PA1341 Amino acid ABC transporter membrane protein in Pseudomonas aeruginosa

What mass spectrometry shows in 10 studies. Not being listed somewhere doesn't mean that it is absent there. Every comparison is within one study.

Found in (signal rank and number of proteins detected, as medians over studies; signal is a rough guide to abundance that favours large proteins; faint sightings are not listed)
  intracellular in epithelial cells (Pseudomonas aeruginosa with Homo sapiens)	#770 of 4200 (1 study)
  cultured cells (Pseudomonas aeruginosa with Pseudomonas phage WCHPA-P1)	#840 of 3400 (1 study)
  cultured cells	#780 of 2800 (8 studies, middle half 600 to 900)
  cultured cells (Pseudomonas aeruginosa with Pseudomonas phage phiKZ)	#1800 of 2700 (1 study)